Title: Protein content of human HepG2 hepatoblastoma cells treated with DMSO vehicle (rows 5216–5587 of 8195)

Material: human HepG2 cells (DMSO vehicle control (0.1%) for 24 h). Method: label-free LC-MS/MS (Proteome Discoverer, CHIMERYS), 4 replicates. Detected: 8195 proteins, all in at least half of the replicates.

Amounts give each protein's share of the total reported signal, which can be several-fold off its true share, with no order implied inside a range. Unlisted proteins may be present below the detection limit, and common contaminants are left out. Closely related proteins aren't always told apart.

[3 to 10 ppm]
  ABR Active breakpoint cluster region-related protein
  ABTB3 Ankyrin repeat- and BTB/POZ domain-containing protein 3
  ACOT8 Acyl-coenzyme A thioesterase 8
  ACSM2B Acyl-coenzyme A synthetase ACSM2B, mitochondrial
  ADO 2-aminoethanethiol dioxygenase
  AFMID Kynurenine formamidase
  AGAP3 Arf-GAP with GTPase, ANK repeat and PH domain-containing protein 3
  AKAP10 A-kinase anchor protein 10, mitochondrial
  AKIRIN2 Akirin-2
  ALG13 UDP-N-acetylglucosamine transferase subunit ALG13
  ALG14 UDP-N-acetylglucosamine transferase subunit ALG14
  ALS2 Alsin
  ANO8 Anoctamin-8
  APC Adenomatous polyposis coli protein
  APIP Methylthioribulose-1-phosphate dehydratase
  ARHGEF18 Rho guanine nucleotide exchange factor 18
  ARHGEF6 Rho guanine nucleotide exchange factor 6
  ARK2N Protein ARK2N
  ASAP1 Arf-GAP with SH3 domain, ANK repeat and PH domain-containing protein 1
  ATAD2B ATPase family AAA domain-containing protein 2B
  ATF7 Cyclic AMP-dependent transcription factor ATF-7
  ATP5F1E ATP synthase F(1) complex subunit epsilon, mitochondrial
  ATP8B1 Phospholipid-transporting ATPase IC
  ATP9A Probable phospholipid-transporting ATPase IIA
  B4GALT7 Beta-1,4-galactosyltransferase 7
  BACH1 Transcription regulator protein BACH1
  BANP Protein BANP
  BARD1 BRCA1-associated RING domain protein 1
  BBX HMG box transcription factor BBX
  BCAP29 B-cell receptor-associated protein 29
  BCL2L12 Bcl-2-like protein 12
  BCL7C B-cell CLL/lymphoma 7 protein family member C
  BCR Breakpoint cluster region protein
  BNIP3 BCL2/adenovirus E1B 19 kDa protein-interacting protein 3
  BRPF1 Peregrin
  C19orf25 UPF0449 protein C19orf25
  C19orf47 Uncharacterized protein C19orf47
  C1D Nuclear nucleic acid-binding protein C1D
  CA14 Carbonic anhydrase 14
  CASP7 Caspase-7
  CCDC85C Coiled-coil domain-containing protein 85C
  CCN1 CCN family member 1
  CCNB2 G2/mitotic-specific cyclin-B2
  CD320 CD320 antigen
  CDAN1 Codanin-1
  CDC34 Ubiquitin-conjugating enzyme E2 R1
  CDC6 Cell division control protein 6 homolog
  CDHR2 Cadherin-related family member 2
  CDK17 Cyclin-dependent kinase 17
  CDK4 Cyclin-dependent kinase 4
  CEP97 Centrosomal protein of 97 kDa
  CHEK1 Serine/threonine-protein kinase Chk1
  CHMP1B Charged multivesicular body protein 1b
  CHTF18 Chromosome transmission fidelity protein 18 homolog
  CHUK Inhibitor of nuclear factor kappa-B kinase subunit alpha
  CIAO2A Cytosolic iron-sulfur assembly component 2A
  CLSPN Claspin
  CNNM2 Metal transporter CNNM2
  COA1 Cytochrome c oxidase assembly factor 1 homolog
  COA4 Cytochrome c oxidase assembly factor 4 homolog, mitochondrial
  COBL Protein cordon-bleu
  COMMD10 COMM domain-containing protein 10
  COMMD7 COMM domain-containing protein 7
  COQ8B Atypical kinase COQ8B, mitochondrial
  COX19 Cytochrome c oxidase assembly protein COX19
  CPLX2 Complexin-2
  CREB3L2 Cyclic AMP-responsive element-binding protein 3-like protein 2
  CRIPT Cysteine-rich PDZ-binding protein
  CRYZL1 Quinone oxidoreductase-like protein 1
  CSNK1E Casein kinase I isoform epsilon
  CTNNBIP1 Beta-catenin-interacting protein 1
  CTU2 Cytoplasmic tRNA 2-thiolation protein 2
  CYP2S1 Cytochrome P450 2S1
  DCAF10 DDB1- and CUL4-associated factor 10
  DDHD2 Triacylglycerol hydrolase DDHD2
  DENND4A C-myc promoter-binding protein
  DGKA Diacylglycerol kinase alpha
  DHRS13 Dehydrogenase/reductase SDR family member 13
  DHX34 Probable ATP-dependent RNA helicase DHX34
  DIS3L DIS3-like exonuclease 1
  DNAJC21 DnaJ homolog subfamily C member 21
  DNASE2 Deoxyribonuclease-2-alpha
  DOCK10 Dedicator of cytokinesis protein 10
  DOCK6 Dedicator of cytokinesis protein 6
  DOLK Dolichol kinase
  DOP1B Protein DOP1B
  DPH1 2-(3-amino-3-carboxypropyl)histidine synthase subunit 1
  DPH2 2-(3-amino-3-carboxypropyl)histidine synthase subunit 2
  DPYSL3 Dihydropyrimidinase-related protein 3
  DVL2 Segment polarity protein dishevelled homolog DVL-2
  DYM Dymeclin
  DYRK1A Dual specificity tyrosine-phosphorylation-regulated kinase 1A
  EDRF1 Erythroid differentiation-related factor 1
  EIF4EBP1 Eukaryotic translation initiation factor 4E-binding protein 1
  ELL RNA polymerase II elongation factor ELL
  ELP6 Elongator complex protein 6
  EP300 Histone acetyltransferase p300
  EPB41L4B Band 4.1-like protein 4B
  EPN2 Epsin-2
  ERI1 3'-5' exoribonuclease 1
  ESS2 Splicing factor ESS-2 homolog
  EXOC6 Exocyst complex component 6
  EXTL2 Exostosin-like 2
  FAM241A Uncharacterized protein FAM241A
  FAM83H Protein FAM83H
  FASTKD3 FAST kinase domain-containing protein 3, mitochondrial
  FBXL20 F-box/LRR-repeat protein 20
  FBXL6 F-box/LRR-repeat protein 6
  FBXO28 F-box only protein 28
  FBXO4 F-box only protein 4
  FCHSD2 F-BAR and double SH3 domains protein 2
  FGFR3 Fibroblast growth factor receptor 3
  FHL2 Four and a half LIM domains protein 2
  FILIP1L Filamin A-interacting protein 1-like
  FLT4 Vascular endothelial growth factor receptor 3
  FNTB Protein farnesyltransferase subunit beta
  FOXJ2 Forkhead box protein J2
  FOXRED2 FAD-dependent oxidoreductase domain-containing protein 2
  FREM1 FRAS1-related extracellular matrix protein 1
  FRK Tyrosine-protein kinase FRK
  FZD6 Frizzled-6
  GAB1 GRB2-associated-binding protein 1
  GALNS N-acetylgalactosamine-6-sulfatase
  GAN Gigaxonin
  GATD1 Glutamine amidotransferase-like class 1 domain-containing protein 1
  GBA2 Non-lysosomal glucosylceramidase
  GCA Grancalcin
  GFER FAD-linked sulfhydryl oxidase ALR
  GJB1 Gap junction beta-1 protein
  GNPTAB N-acetylglucosamine-1-phosphotransferase subunits alpha/beta
  GNPTG N-acetylglucosamine-1-phosphotransferase subunit gamma
  GOLT1B Vesicle transport protein GOT1B
  GTF2A1 Transcription initiation factor IIA subunit 1
  GUK1 Guanylate kinase
  GUSB Beta-glucuronidase
  GZF1 GDNF-inducible zinc finger protein 1
  HAUS3 HAUS augmin-like complex subunit 3
  HMGXB4 HMG domain-containing protein 4
  HOGA1 4-hydroxy-2-oxoglutarate aldolase, mitochondrial
  HPF1 Histone PARylation factor 1
  HRAS GTPase HRas
  HYPK Huntingtin-interacting protein K
  IFFO2 Intermediate filament family orphan 2
  IFI16 Gamma-interferon-inducible protein 16
  IKBKG NF-kappa-B essential modulator
  INTS12 Integrator complex subunit 12
  IPO8 Importin-8
  IRF3 Interferon regulatory factor 3
  ISY1 Pre-mRNA-splicing factor ISY1 homolog
  ITGA5 Integrin alpha-5
  JADE1 Protein Jade-1
  KALRN Kalirin
  KATNA1 Katanin p60 ATPase-containing subunit A1
  KCMF1 E3 ubiquitin-protein ligase KCMF1
  KDELR3 ER lumen protein-retaining receptor 3
  KDM1B Lysine-specific histone demethylase 2
  KDM2B Lysine-specific demethylase 2B
  KDSR 3-ketodihydrosphingosine reductase
  KIF18A Kinesin-like protein KIF18A
  KIF3A Kinesin-like protein KIF3A
  KLHDC4 Kelch domain-containing protein 4
  KLHL11 Kelch-like protein 11
  KTI12 Protein KTI12 homolog
  LCOR Ligand-dependent corepressor
  LGALSL Galectin-related protein
  LHPP Phospholysine phosphohistidine inorganic pyrophosphate phosphatase
  LMBR1 Limb region 1 protein homolog
  LMTK2 Serine/threonine-protein kinase LMTK2
  LPCAT4 Lysophospholipid acyltransferase LPCAT4
  LRP4 Low-density lipoprotein receptor-related protein 4
  LRP5 Low-density lipoprotein receptor-related protein 5
  LRRC8C Volume-regulated anion channel subunit LRRC8C
  LZTS2 Leucine zipper putative tumor suppressor 2
  MAD2L2 Mitotic spindle assembly checkpoint protein MAD2B
  MADD MAP kinase-activating death domain protein
  MAP3K7 Mitogen-activated protein kinase kinase kinase 7
  MARK3 MAP/microtubule affinity-regulating kinase 3
  MBD1 Methyl-CpG-binding domain protein 1
  MCM10 Protein MCM10 homolog
  MDP1 Magnesium-dependent phosphatase 1
  MED22 Mediator of RNA polymerase II transcription subunit 22
  MEMO1 Protein MEMO1
  METAP1D Methionine aminopeptidase 1D, mitochondrial
  MFAP3 Microfibril-associated glycoprotein 3
  MFSD1 Lysosomal dipeptide transporter MFSD1
  MFSD5 Molybdate-anion transporter
  MISP Mitotic interactor and substrate of PLK1
  MLKL Mixed lineage kinase domain-like protein
  MLXIPL Carbohydrate-responsive element-binding protein
  MME Neprilysin
  MMS22L Protein MMS22-like
  MOB2 MOB kinase activator 2
  MRAS Ras-related protein M-Ras
  MRC2 C-type mannose receptor 2
  MRPL30 Large ribosomal subunit protein uL30m
  MST1 Hepatocyte growth factor-like protein
  MSTO1 Protein misato homolog 1
  MTFMT Methionyl-tRNA formyltransferase, mitochondrial
  MTMR1 Phosphatidylinositol-3-phosphate phosphatase MTMR1
  MYO10 Unconventional myosin-X
  MYO9B Unconventional myosin-IXb
  NBEA Neurobeachin
  NBEAL1 Neurobeachin-like protein 1
  NBEAL2 Neurobeachin-like protein 2
  NDE1 Nuclear distribution protein nudE homolog 1
  NDUFAF6 NADH dehydrogenase (ubiquinone) complex I, assembly factor 6
  NEDD1 Protein NEDD1
  NEK3 Serine/threonine-protein kinase Nek3
  NEK6 Serine/threonine-protein kinase Nek6
  NHEJ1 Non-homologous end-joining factor 1
  NHSL1 NHS-like protein 1
  NIPSNAP3A Protein NipSnap homolog 3A
  NPAT Protein NPAT
  NR2C1 Nuclear receptor subfamily 2 group C member 1
  NR2F6 Nuclear receptor subfamily 2 group F member 6
  NR6A1 Nuclear receptor subfamily 6 group A member 1
  NSMCE2 E3 SUMO-protein ligase NSE2
  NSUN3 tRNA (cytosine(34)-C(5))-methyltransferase, mitochondrial
  OGDHL 2-oxoglutarate dehydrogenase-like, mitochondrial
  ORC6 Origin recognition complex subunit 6
  OSBPL2 Oxysterol-binding protein-related protein 2
  OVCA2 Esterase OVCA2
  PALB2 Partner and localizer of BRCA2
  PAN2 PAN2-PAN3 deadenylation complex catalytic subunit PAN2
  PANK1 Pantothenate kinase 1
  PANK2 Pantothenate kinase 2, mitochondrial
  PATJ InaD-like protein
  PCSK6 Proprotein convertase subtilisin/kexin type 6
  PDE8A High affinity cAMP-specific and IBMX-insensitive 3',5'-cyclic phosphodiesterase 8A
  PDP1 [Pyruvate dehydrogenase [acetyl-transferring]]-phosphatase 1, mitochondrial
  PDP2 [Pyruvate dehydrogenase [acetyl-transferring]]-phosphatase 2, mitochondrial
  PEF1 Peflin
  PEX14 Peroxisomal membrane protein PEX14
  PFKFB2 6-phosphofructo-2-kinase/fructose-2,6-bisphosphatase 2
  PFKP ATP-dependent 6-phosphofructokinase, platelet type
  PHACTR4 Phosphatase and actin regulator 4
  PIK3AP1 Phosphoinositide 3-kinase adapter protein 1
  PLCD3 1-phosphatidylinositol 4,5-bisphosphate phosphodiesterase delta-3
  PLD2 Phospholipase D2
  PLPP6 Polyisoprenoid diphosphate/phosphate phosphohydrolase PLPP6
  PMF1 Polyamine-modulated factor 1
  PMS2 Mismatch repair endonuclease PMS2
  POLE2 DNA polymerase epsilon subunit 2
  POM121C Nuclear envelope pore membrane protein POM 121C
  POP7 Ribonuclease P protein subunit p20
  PPP2R5C Serine/threonine-protein phosphatase 2A 56 kDa regulatory subunit gamma isoform
  PRAG1 Inactive tyrosine-protein kinase PRAG1
  PRKAB2 5'-AMP-activated protein kinase subunit beta-2
  PRR11 Proline-rich protein 11
  PRR14L Protein PRR14L
  PSMB9 Proteasome subunit beta type-9
  PTGS2 Prostaglandin G/H synthase 2
  PTPRM Receptor-type tyrosine-protein phosphatase mu
  QSER1 Glutamine and serine-rich protein 1
  R3HCC1L Coiled-coil domain-containing protein R3HCC1L
  R3HDM1 R3H domain-containing protein 1
  RALBP1 RalA-binding protein 1
  RAPGEF2 Rap guanine nucleotide exchange factor 2
  RAPH1 Ras-associated and pleckstrin homology domains-containing protein 1
  RBPJ Recombining binding protein suppressor of hairless
  RCE1 CAAX prenyl protease 2
  RCOR2 REST corepressor 2
  RHBDF2 Inactive rhomboid protein 2
  RHOF Rho-related GTP-binding protein RhoF
  RMC1 Regulator of MON1-CCZ1 complex
  RMI1 RecQ-mediated genome instability protein 1
  RNF113A E3 ubiquitin-protein ligase RNF113A
  RPP25L Ribonuclease P protein subunit p25-like protein
  RSBN1L Lysine-specific demethylase RSBN1L
  RTL8C Retrotransposon Gag-like protein 8C
  RWDD1 RWD domain-containing protein 1
  SAMD1 Sterile alpha motif domain-containing protein 1
  SCAI Protein SCAI
  SCARF2 Scavenger receptor class F member 2
  SCIN Scinderin
  SCOC Short coiled-coil protein
  SEC14L2 SEC14-like protein 2
  SEMA4B Semaphorin-4B
  SEMA4G Semaphorin-4G
  SEMA6B Semaphorin-6B
  SENP1 Sentrin-specific protease 1
  SERPINA6 Corticosteroid-binding globulin
  SERPINI1 Neuroserpin
  SEZ6L2 Seizure 6-like protein 2
  SGO2 Shugoshin 2
  SH3D19 SH3 domain-containing protein 19
  SHROOM2 Protein Shroom2
  SLC11A2 Natural resistance-associated macrophage protein 2
  SLC25A25 Mitochondrial adenyl nucleotide antiporter SLC25A25
  SLC30A6 Zinc transporter 6
  SLC35A1 CMP-sialic acid transporter
  SLC35C1 GDP-fucose transporter 1
  SLC39A6 Zinc transporter ZIP6
  SLC46A1 Proton-coupled folate transporter
  SLC5A9 Sodium/glucose cotransporter 4
  SLC9A1 Sodium/hydrogen exchanger 1
  SLC9A6 Sodium/hydrogen exchanger 6
  SLCO2B1 Solute carrier organic anion transporter family member 2B1
  SMAP1 Stromal membrane-associated protein 1
  SMARCAL1 SWI/SNF-related matrix-associated actin-dependent regulator of chromatin subfamily A-like protein 1
  SMPDL3A Cyclic GMP-AMP phosphodiesterase SMPDL3A
  SMYD2 N-lysine methyltransferase SMYD2
  SPAG7 Sperm-associated antigen 7
  SPC25 Kinetochore protein Spc25
  SRXN1 Sulfiredoxin-1
  SSH3 Protein phosphatase Slingshot homolog 3
  STAT5B Signal transducer and activator of transcription 5B
  STK35 Serine/threonine-protein kinase 35
  STXBP4 Syntaxin-binding protein 4
  SYNJ1 Synaptojanin-1
  TAB3 TGF-beta-activated kinase 1 and MAP3K7-binding protein 3
  TADA2B Transcriptional adapter 2-beta
  TAF1C TATA box-binding protein-associated factor RNA polymerase I subunit C
  TAF1D TATA box-binding protein-associated factor RNA polymerase I subunit D
  TAX1BP1 Tax1-binding protein 1
  TBC1D2B TBC1 domain family member 2B
  TESC Calcineurin B homologous protein 3
  TGFB1I1 Transforming growth factor beta-1-induced transcript 1 protein
  THYN1 Thymocyte nuclear protein 1
  TIGD2 Tigger transposable element-derived protein 2
  TM7SF2 Delta(14)-sterol reductase TM7SF2
  TMEM143 Transmembrane protein 143
  TMEM208 Transmembrane protein 208
  TMUB2 Transmembrane and ubiquitin-like domain-containing protein 2
  TONSL Tonsoku-like protein
  TOPBP1 DNA topoisomerase 2-binding protein 1
  TOR2A Torsin-2A
  TPRKB EKC/KEOPS complex subunit TPRKB
  TRAPPC11 Trafficking protein particle complex subunit 11
  TSEN54 tRNA-splicing endonuclease subunit Sen54
  TTC1 Tetratricopeptide repeat protein 1
  TTF2 Transcription termination factor 2
  TTPAL Alpha-tocopherol transfer protein-like
  TUT7 Terminal uridylyltransferase 7
  TYW1 S-adenosyl-L-methionine-dependent tRNA 4-demethylwyosine synthase TYW1
  UBAC1 Ubiquitin-associated domain-containing protein 1
  UBE2H Ubiquitin-conjugating enzyme E2 H
  UBE2Q1 Ubiquitin-conjugating enzyme E2 Q1
  UBL4A Ubiquitin-like protein 4A
  UBN1 Ubinuclein-1
  UBQLN1 Ubiquilin-1
  UBQLN4 Ubiquilin-4
  UBR1 E3 ubiquitin-protein ligase UBR1
  UQCC4 Ubiquinol-cytochrome c reductase complex assembly factor 4
  URGCP Up-regulator of cell proliferation
  URM1 Ubiquitin-related modifier 1
  USF2 Upstream stimulatory factor 2
  USP25 Ubiquitin carboxyl-terminal hydrolase 25
  USP40 Ubiquitin carboxyl-terminal hydrolase 40
  VMA22 Vacuolar ATPase assembly protein VMA22
  VPS39 Vam6/Vps39-like protein
  VRK3 Serine/threonine-protein kinase VRK3
  WAC WW domain-containing adapter protein with coiled-coil
  WASF1 Actin-binding protein WASF1
  WDCP WD repeat and coiled-coil-containing protein
  WDR37 WD repeat-containing protein 37
  WIZ Protein Wiz
  WRAP53 Telomerase Cajal body protein 1
  WRAP73 WD repeat-containing protein WRAP73
  YIPF1 Protein YIPF1
  ZBTB21 Zinc finger and BTB domain-containing protein 21
  ZBTB7A Zinc finger and BTB domain-containing protein 7A
  ZC3H8 Zinc finger CCCH domain-containing protein 8
  ZCCHC7 Zinc finger CCHC domain-containing protein 7
  ZDHHC20 Palmitoyltransferase ZDHHC20
  ZFYVE19 Abscission/NoCut checkpoint regulator
  ZKSCAN8 Zinc finger protein with KRAB and SCAN domains 8
  ZMAT2 Zinc finger matrin-type protein 2
  ZNF217 Zinc finger protein 217
  ZNF740 Zinc finger protein 740
  ZNF768 Zinc finger protein 768
  ZYG11B Protein zyg-11 homolog B